Kcnh3 Voltage-gated inwardly rectifying potassium channel KCNH3, Mus musculus

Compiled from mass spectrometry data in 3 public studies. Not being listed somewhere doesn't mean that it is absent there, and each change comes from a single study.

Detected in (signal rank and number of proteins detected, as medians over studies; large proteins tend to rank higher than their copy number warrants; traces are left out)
* striatum	no. 5700 of 8800 (1 study)
* brain	no. 6600 of 9900 (1 study)

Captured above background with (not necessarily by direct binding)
* PSD95 intrabody-TurboID vs control TurboID, wild-type mice, 6 months [biotinylated proteins captured from hippocampal CA1 pyramidal neurons of mice]: 2.5-fold (n=4)
* PSD95-TurboID in stratum radiatum vs control TurboID [biotinylated proteins captured from hippocampal CA1 of mice]: 3.8-fold (n=4)